Gallus gallus SLK – non-specific serine/threonine protein kinase

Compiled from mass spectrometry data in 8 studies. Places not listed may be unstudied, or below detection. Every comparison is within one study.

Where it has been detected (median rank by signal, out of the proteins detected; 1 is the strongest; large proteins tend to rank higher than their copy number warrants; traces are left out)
bursa of Fabricius (Gallus gallus with Reticuloendotheliosis virus) [rank 120 of 5600 (1 study)]
brain [rank 500 of 6300 (1 study)]
DT40 cells [rank 660 of 5100 (2 studies, 290 to 1000)]
embryonic fibroblasts [rank 450 of 2300 (1 study)]
midbrain [rank 1000 of 5800 (1 study)]
chondrogenic micromass culture [rank 1300 of 5900 (1 study)]
liver [rank 3600 of 5300 (1 study)]